== Triticum aestivum CAMPLR22A2D_LOCUS2932 (Genome assembly chromosome: II) ==

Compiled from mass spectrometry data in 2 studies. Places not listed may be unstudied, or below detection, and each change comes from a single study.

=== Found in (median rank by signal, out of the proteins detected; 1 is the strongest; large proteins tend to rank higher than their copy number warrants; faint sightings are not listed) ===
- sourdough bread (microbial community with Triticum aestivum); rank 290 of 1800 (1 study)
- sourdough (microbial community with Triticum aestivum); rank 350 of 2500 (1 study)
- yeast bread (Triticum aestivum with Saccharomyces cerevisiae); rank 440 of 1400 (1 study)
- wheat flour; rank 580 of 1900 (1 study)
- leaf; rank 1800 of 4100 (1 study)